Title: Chlorocebus sabaeus Translocase of inner mitochondrial membrane 10 (TIMM10)

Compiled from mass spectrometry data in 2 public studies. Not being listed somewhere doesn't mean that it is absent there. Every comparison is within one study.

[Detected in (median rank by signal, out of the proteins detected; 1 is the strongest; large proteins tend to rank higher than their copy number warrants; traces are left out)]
Vero E6 cells (Chlorocebus sabaeus with Severe acute respiratory syndrome coronavirus 2); #3000 of 6100 (1 study)
Vero E6 cells; #3100 of 6100 (1 study)
COS-7 cells; #4300 of 7900 (1 study)